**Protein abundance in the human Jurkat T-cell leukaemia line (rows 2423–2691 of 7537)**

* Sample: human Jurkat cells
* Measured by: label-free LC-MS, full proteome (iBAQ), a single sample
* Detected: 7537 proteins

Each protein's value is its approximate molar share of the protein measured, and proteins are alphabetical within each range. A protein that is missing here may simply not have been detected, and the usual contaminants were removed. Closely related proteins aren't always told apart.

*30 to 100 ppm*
* ABCD3 ATP-binding cassette sub-family D member 3 [P28288]
* ABR Active breakpoint cluster region-related protein [Q12979]
* ACAD8 Isobutyryl-CoA dehydrogenase, mitochondrial [Q9UKU7]
* ACAP2 Arf-GAP with coiled-coil, ANK repeat and PH domain-containing protein 2 [Q15057]
* ACY1 Aminoacylase-1 [Q03154]
* ADAM10 Disintegrin and metalloproteinase domain-containing protein 10 [O14672]
* ADK Adenosine kinase [P55263]
* ADPGK ADP-dependent glucokinase [Q9BRR6]
* AGAP2 Arf-GAP with GTPase, ANK repeat and PH domain-containing protein 2 [Q99490]
* ALCAM CD166 antigen [Q13740]
* ANKMY2 Ankyrin repeat and MYND domain-containing protein 2 [Q8IV38]
* ANXA3 Annexin A3 [P12429]
* AP1S1 AP-1 complex subunit sigma-1A [P61966]
* APOOL MICOS complex subunit MIC27 [Q6UXV4]
* AQR RNA helicase aquarius [O60306]
* ARFIP1 Arfaptin-1 [P53367]
* ARGLU1 Arginine and glutamate-rich protein 1 [Q9NWB6]
* ARHGAP25 Rho GTPase-activating protein 25 [P42331]
* ARID2 AT-rich interactive domain-containing protein 2 [Q68CP9]
* ARIH2 E3 ubiquitin-protein ligase ARIH2 [O95376]
* ARL2BP ADP-ribosylation factor-like protein 2-binding protein [Q9Y2Y0]
* ARPC1A Actin-related protein 2/3 complex subunit 1A [Q92747]
* ARRB2 Beta-arrestin-2 [P32121]
* ASCC1 Activating signal cointegrator 1 complex subunit 1 [Q8N9N2]
* ATE1 Arginyl-tRNA--protein transferase 1 [O95260]
* ATG12 Ubiquitin-like protein ATG12 [O94817]
* ATP1B1 Sodium/potassium-transporting ATPase subunit beta-1 [P05026]
* ATP6V1C1 V-type proton ATPase subunit C 1 [P21283]
* BCL11B B-cell lymphoma/leukemia 11B [Q9C0K0]
* BLOC1S1 Biogenesis of lysosome-related organelles complex 1 subunit 1 [P78537]
* BORCS6 BLOC-1-related complex subunit 6 [Q96GS4]
* BORCS7 BLOC-1-related complex subunit 7 [Q96B45]
* BST2 Bone marrow stromal antigen 2 [Q10589]
* C17orf75 Protein Njmu-R1 [Q9HAS0]
* CALD1 Caldesmon [Q05682]
* CAMK1D Calcium/calmodulin-dependent protein kinase type 1D [Q8IU85]
* CASP7 Caspase-7 [P55210]
* CBX3 Chromobox protein homolog 3 [Q13185]
* CC2D1A Coiled-coil and C2 domain-containing protein 1A [Q6P1N0]
* CCDC6 Coiled-coil domain-containing protein 6 [Q16204]
* CCNT1 Cyclin-T1 [O60563]
* CCS Copper chaperone for superoxide dismutase [O14618]
* CEP97 Centrosomal protein of 97 kDa [Q8IW35]
* CHCHD6 MICOS complex subunit MIC25 [Q9BRQ6]
* CHP1 Calcineurin B homologous protein 1 [Q99653]
* CHTF18 Chromosome transmission fidelity protein 18 homolog [Q8WVB6]
* CHUK Inhibitor of nuclear factor kappa-B kinase subunit alpha [O15111]
* CIAO2B Cytosolic iron-sulfur assembly component 2B [Q9Y3D0]
* CLPX ATP-dependent clpX-like chaperone, mitochondrial [O76031]
* CLUH Clustered mitochondria protein homolog [O75153]
* CMPK2 UMP-CMP kinase 2, mitochondrial [Q5EBM0]
* CNOT11 CCR4-NOT transcription complex subunit 11 [Q9UKZ1]
* CNOT7 CCR4-NOT transcription complex subunit 7 [Q9UIV1]
* COG4 Conserved oligomeric Golgi complex subunit 4 [Q9H9E3]
* CPOX Oxygen-dependent coproporphyrinogen-III oxidase, mitochondrial [P36551]
* CYB5R1 NADH-cytochrome b5 reductase 1 [Q9UHQ9]
* DBT Lipoamide acyltransferase component of branched-chain alpha-keto acid dehydrogenase complex, mitochondrial [P11182]
* DDX39A ATP-dependent RNA helicase DDX39A [O00148]
* DDX50 ATP-dependent RNA helicase DDX50 [Q9BQ39]
* DDX54 ATP-dependent RNA helicase DDX54 [Q8TDD1]
* DECR2 Peroxisomal 2,4-dienoyl-CoA reductase [(3E)-enoyl-CoA-producing] [Q9NUI1]
* DERA Deoxyribose-phosphate aldolase [Q9Y315]
* DHX36 ATP-dependent DNA/RNA helicase DHX36 [Q9H2U1]
* DLG1 Disks large homolog 1 [Q12959]
* DNAAF5 Dynein axonemal assembly factor 5 [Q86Y56]
* DR1 Protein Dr1 [Q01658]
* DTNBP1 Dysbindin [Q96EV8]
* EI24 Etoposide-induced protein 2.4 homolog [O14681]
* EMC1 ER membrane protein complex subunit 1 [Q8N766]
* EPCAM Epithelial cell adhesion molecule [P16422]
* EPS15 Epidermal growth factor receptor substrate 15 [P42566]
* ERG28 Ergosterol biosynthetic protein 28 homolog [Q9UKR5]
* ERI1 3'-5' exoribonuclease 1 [Q8IV48]
* ETV6 Transcription factor ETV6 [P41212]
* EXOC1 Exocyst complex component 1 [Q9NV70]
* EXOC2 Exocyst complex component 2 [Q96KP1]
* EXOC5 Exocyst complex component 5 [O00471]
* EXOSC1 Exosome complex component CSL4 [Q9Y3B2]
* EXOSC8 Exosome complex component RRP43 [Q96B26]
* FAM3C Protein FAM3C [Q92520]
* FANCD2 Fanconi anemia group D2 protein [Q9BXW9]
* FGD3 FYVE, RhoGEF and PH domain-containing protein 3 [Q5JSP0]
* FNTA Protein farnesyltransferase/geranylgeranyltransferase type-1 subunit alpha [P49354]
* FYTTD1 UAP56-interacting factor [Q96QD9]
* GABPA GA-binding protein alpha chain [Q06546]
* GET4 Golgi to ER traffic protein 4 homolog [Q7L5D6]
* GFRA1 GDNF family receptor alpha-1 [P56159]
* GGA1 ADP-ribosylation factor-binding protein GGA1 [Q9UJY5]
* GGA2 ADP-ribosylation factor-binding protein GGA2 [Q9UJY4]
* GMIP GEM-interacting protein [Q9P107]
* GNA13 Guanine nucleotide-binding protein subunit alpha-13 [Q14344]
* GORASP2 Golgi reassembly-stacking protein 2 [Q9H8Y8]
* GSDMD Gasdermin-D [P57764]
* GSK3A Glycogen synthase kinase-3 alpha [P49840]
* GTF2B Transcription initiation factor IIB [Q00403]
* GTF2F1 General transcription factor IIF subunit 1 [P35269]
* HDAC4 Histone deacetylase 4 [P56524]
* HDGFL3 Hepatoma-derived growth factor-related protein 3 [Q9Y3E1]
* HIP1R Huntingtin-interacting protein 1-related protein [O75146]
* HMBS Porphobilinogen deaminase [P08397]
* HMCES Abasic site processing protein HMCES [Q96FZ2]
* HMGA1 High mobility group protein HMG-I/HMG-Y [P17096]
* HNRNPLL Heterogeneous nuclear ribonucleoprotein L-like [Q8WVV9]
* HSD17B8 (3R)-3-hydroxyacyl-CoA dehydrogenase [Q92506]
* HSDL1 Inactive hydroxysteroid dehydrogenase-like protein 1 [Q3SXM5]
* HSF1 Heat shock factor protein 1 [Q00613]
* IGSF8 Immunoglobulin superfamily member 8 [Q969P0]
* ILVBL 2-hydroxyacyl-CoA lyase 2 [A1L0T0]
* INF2 Inverted formin-2 [Q27J81]
* INPP4A Inositol polyphosphate-4-phosphatase type I A [Q96PE3]
* IPO11 Importin-11 [Q9UI26]
* IRF2BP1 Interferon regulatory factor 2-binding protein 1 [Q8IU81]
* ISOC2 Isochorismatase domain-containing protein 2 [Q96AB3]
* KBTBD11 Kelch repeat and BTB domain-containing protein 11 [O94819]
* KDELR2 ER lumen protein-retaining receptor 2 [P33947]
* KGD4 Alpha-ketoglutarate dehydrogenase component 4 [P82909]
* KHDC4 KH homology domain-containing protein 4 [Q7Z7F0]
* KRR1 KRR1 small subunit processome component homolog [Q13601]
* LCMT1 Leucine carboxyl methyltransferase 1 [Q9UIC8]
* LENG1 Leukocyte receptor cluster member 1 [Q96BZ8]
* LEO1 RNA polymerase-associated protein LEO1 [Q8WVC0]
* LIN7C Protein lin-7 homolog C [Q9NUP9]
* LMNB2 Lamin-B2 [Q03252]
* M6PR Cation-dependent mannose-6-phosphate receptor [P20645]
* MAD1L1 Mitotic spindle assembly checkpoint protein MAD1 [Q9Y6D9]
* MAP1A Microtubule-associated protein 1A [P78559]
* MAP4K1 Mitogen-activated protein kinase kinase kinase kinase 1 [Q92918]
* MARK2 Serine/threonine-protein kinase MARK2 [Q7KZI7]
* MAX Protein max [P61244]
* MBD3 Methyl-CpG-binding domain protein 3 [O95983]
* MCCC2 Methylcrotonoyl-CoA carboxylase beta chain, mitochondrial [Q9HCC0]
* MCRIP1 Mapk-regulated corepressor-interacting protein 1 [C9JLW8]
* METTL5 rRNA N(6)-adenosine-methyltransferase METTL5 [Q9NRN9]
* MOB4 MOB-like protein phocein [Q9Y3A3]
* MRPL19 Large ribosomal subunit protein bL19m [P49406]
* MRPL9 Large ribosomal subunit protein bL9m [Q9BYD2]
* MRPS11 Small ribosomal subunit protein uS11m [P82912]
* MRPS15 Small ribosomal subunit protein uS15m [P82914]
* MRPS26 Small ribosomal subunit protein mS26 [Q9BYN8]
* MRPS33 Small ribosomal subunit protein mS33 [Q9Y291]
* MSRB2 Methionine-R-sulfoxide reductase B2, mitochondrial [Q9Y3D2]
* MUC1 Mucin-1 [P15941]
* NADK2 NAD kinase 2, mitochondrial [Q4G0N4]
* NAXD ATP-dependent (S)-NAD(P)H-hydrate dehydratase [Q8IW45]
* NDUFA2 NADH dehydrogenase [ubiquinone] 1 alpha subcomplex subunit 2 [O43678]
* NDUFAF4 NADH dehydrogenase [ubiquinone] 1 alpha subcomplex assembly factor 4 [Q9P032]
* NDUFV2 NADH dehydrogenase [ubiquinone] flavoprotein 2, mitochondrial [P19404]
* NHP2 H/ACA ribonucleoprotein complex subunit 2 [Q9NX24]
* NIP7 60S ribosome subunit biogenesis protein NIP7 homolog [Q9Y221]
* NIT1 Deaminated glutathione amidase [Q86X76]
* NKRF NF-kappa-B-repressing factor [O15226]
* NOL7 U3 small nucleolar RNA-associated protein NOL7 [Q9UMY1]
* NOP56 Nucleolar protein 56 [O00567]
* NOP58 Nucleolar protein 58 [Q9Y2X3]
* NOP9 Nucleolar protein 9 [Q86U38]
* NOPCHAP1 NOP protein chaperone 1 [Q8N5I9]
* NOSIP Nitric oxide synthase-interacting protein [Q9Y314]
* NUDT1 Oxidized purine nucleoside triphosphate hydrolase [P36639]
* NUDT3 Diphosphoinositol polyphosphate phosphohydrolase 1 [O95989]
* NUDT8 Mitochondrial coenzyme A diphosphatase NUDT8 [Q8WV74]
* OSBPL8 Oxysterol-binding protein-related protein 8 [Q9BZF1]
* PACS1 Phosphofurin acidic cluster sorting protein 1 [Q6VY07]
* PAF1 RNA polymerase II-associated factor 1 homolog [Q8N7H5]
* PAK1 Serine/threonine-protein kinase PAK 1 [Q13153]
* PDIA5 Protein disulfide-isomerase A5 [Q14554]
* PDK3 [Pyruvate dehydrogenase (acetyl-transferring)] kinase isozyme 3, mitochondrial [Q15120]
* PES1 Pescadillo homolog [O00541]
* PGM2L1 Glucose 1,6-bisphosphate synthase [Q6PCE3]
* PI4K2A Phosphatidylinositol 4-kinase type 2-alpha [Q9BTU6]
* PIK3C3 Phosphatidylinositol 3-kinase catalytic subunit type 3 [Q8NEB9]
* PIP5K1A Phosphatidylinositol 4-phosphate 5-kinase type-1 alpha [Q99755]
* PLEK Pleckstrin [P08567]
* PNN Pinin [Q9H307]
* POLA2 DNA polymerase alpha subunit B [Q14181]
* POLE4 DNA polymerase epsilon subunit 4 [Q9NR33]
* POLR2A DNA-directed RNA polymerase II subunit RPB1 [P24928]
* PPP1R8 Nuclear inhibitor of protein phosphatase 1 [Q12972]
* PPP4R3A Serine/threonine-protein phosphatase 4 regulatory subunit 3A [Q6IN85]
* PRKCB Protein kinase C beta type [P05771]
* PRKCQ Protein kinase C theta type [Q04759]
* PRTN3 Myeloblastin [P24158]
* PTCD1 Pentatricopeptide repeat-containing protein 1, mitochondrial [O75127]
* PTRHD1 Putative peptidyl-tRNA hydrolase PTRHD1 [Q6GMV3]
* Q6ZSR9 Uncharacterized protein FLJ45252
* QDPR Dihydropteridine reductase [P09417]
* RAB13 Ras-related protein Rab-13 [P51153]
* RAB3GAP2 Rab3 GTPase-activating protein non-catalytic subunit [Q9H2M9]
* RAB43 Ras-related protein Rab-43 [Q86YS6]
* RANBP2 E3 SUMO-protein ligase RanBP2 [P49792]
* RBM15 RNA-binding protein 15 [Q96T37]
* RBM24/RBM38 RNA-binding protein 24 [Q9BX46]
* RBM7 RNA-binding protein 7 [Q9Y580]
* RCN1 Reticulocalbin-1 [Q15293]
* RFX5 DNA-binding protein RFX5 [P48382]
* RFXAP Regulatory factor X-associated protein [O00287]
* RNF20 E3 ubiquitin-protein ligase BRE1A [Q5VTR2]
* RNF213 E3 ubiquitin-protein ligase RNF213 [Q63HN8]
* RNF214 RING finger protein 214 [Q8ND24]
* RPRD1A Regulation of nuclear pre-mRNA domain-containing protein 1A [Q96P16]
* RRAS2 Ras-related protein R-Ras2 [P62070]
* RTF2 Replication termination factor 2 [Q9BY42]
* RUSF1 RUS family member 1 [Q96GQ5]
* SAR1B Small COPII coat GTPase SAR1B [Q9Y6B6]
* SCAF8 SR-related and CTD-associated factor 8 [Q9UPN6]
* SCAMP2 Secretory carrier-associated membrane protein 2 [O15127]
* SCIN Scinderin [Q9Y6U3]
* SCO1 Protein SCO1 homolog, mitochondrial [O75880]
* SCRIB Protein scribble homolog [Q14160]
* SCRN2 Secernin-2 [Q96FV2]
* SCYL1 N-terminal kinase-like protein [Q96KG9]
* SDCBP Syntenin-1 [O00560]
* SEC62 Translocation protein SEC62 [Q99442]
* SEPSECS O-phosphoseryl-tRNA(Sec) selenium transferase [Q9HD40]
* SERPINH1 Serpin H1 [P50454]
* SGPL1 Sphingosine-1-phosphate lyase 1 [O95470]
* SKIC8 Superkiller complex protein 8 [Q9GZS3]
* SLBP Histone RNA hairpin-binding protein [Q14493]
* SLC29A1 Equilibrative nucleoside transporter 1 [Q99808]
* SLC39A14 Metal cation symporter ZIP14 [Q15043]
* SLC4A1AP Kanadaptin [Q9BWU0]
* SMARCD2 SWI/SNF-related matrix-associated actin-dependent regulator of chromatin subfamily D member 2 [Q92925]
* SPAG5 Sperm-associated antigen 5 [Q96R06]
* SRSF5 Serine/arginine-rich splicing factor 5 [Q13243]
* STAG2 Cohesin subunit SA-2 [Q8N3U4]
* STAT6 Signal transducer and activator of transcription 6 [P42226]
* STK38L Serine/threonine-protein kinase 38-like [Q9Y2H1]
* STK39 STE20/SPS1-related proline-alanine-rich protein kinase [Q9UEW8]
* STRN3 Striatin-3 [Q13033]
* SUGP2 SURP and G-patch domain-containing protein 2 [Q8IX01]
* SVIP Small VCP/p97-interacting protein [Q8NHG7]
* SZRD1 SUZ RNA-binding domain-containing [Q7Z422]
* TAP1 Antigen peptide transporter 1 [Q03518]
* TARS2 Threonine--tRNA ligase, mitochondrial [Q9BW92]
* TBC1D10B TBC1 domain family member 10B [Q4KMP7]
* TERF2 Telomeric repeat-binding factor 2 [Q15554]
* THAP4 Peroxynitrite isomerase THAP4 [Q8WY91]
* THRAP3 Thyroid hormone receptor-associated protein 3 [Q9Y2W1]
* THUMPD3 tRNA (guanine(6)-N(2))-methyltransferase THUMP3 [Q9BV44]
* TIGAR Fructose-2,6-bisphosphatase TIGAR [Q9NQ88]
* TMEM9B Transmembrane protein 9B [Q9NQ34]
* TOP2A DNA topoisomerase 2-alpha [P11388]
* TRMT10C tRNA methyltransferase 10 homolog C [Q7L0Y3]
* TRMT61A tRNA (adenine(58)-N(1))-methyltransferase catalytic subunit TRMT61A [Q96FX7]
* TRPT1 tRNA 2'-phosphotransferase 1 [Q86TN4]
* TRUB1 Pseudouridylate synthase TRUB1 [Q8WWH5]
* TSC22D1 TSC22 domain family protein 1 [Q15714]
* TSFM Elongation factor Ts, mitochondrial [P43897]
* TUBG1/TUBG2 Tubulin gamma-1 chain [P23258]
* TUBGCP3 Gamma-tubulin complex component 3 [Q96CW5]
* UBE2G1 Ubiquitin-conjugating enzyme E2 G1 [P62253]
* UBXN4 UBX domain-containing protein 4 [Q92575]
* UNC13D Protein unc-13 homolog D [Q70J99]
* UNG Uracil-DNA glycosylase [P13051]
* UNK RING finger protein unkempt homolog [Q9C0B0]
* USP8 Ubiquitin carboxyl-terminal hydrolase 8 [P40818]
* VMA12 Vacuolar ATPase assembly protein VMA12 [Q8N511]
* VPS13C Intermembrane lipid transfer protein VPS13C [Q709C8]
* VPS45 Vacuolar protein sorting-associated protein 45 [Q9NRW7]
* WAC WW domain-containing adapter protein with coiled-coil [Q9BTA9]
* WDR36 WD repeat-containing protein 36 [Q8NI36]
* WDR48 WD repeat-containing protein 48 [Q8TAF3]
* WDR70 WD repeat-containing protein 70 [Q9NW82]
* XYLB Xylulose kinase [O75191]
* YARS2 Tyrosine--tRNA ligase, mitochondrial [Q9Y2Z4]
* YLPM1 YLP motif-containing protein 1 [P49750]
* ZC3H4 Zinc finger CCCH domain-containing protein 4 [Q9UPT8]
* ZFR Zinc finger RNA-binding protein [Q96KR1]
* ZMPSTE24 CAAX prenyl protease 1 homolog [O75844]
* ZNF346 Zinc finger protein 346 [Q9UL40]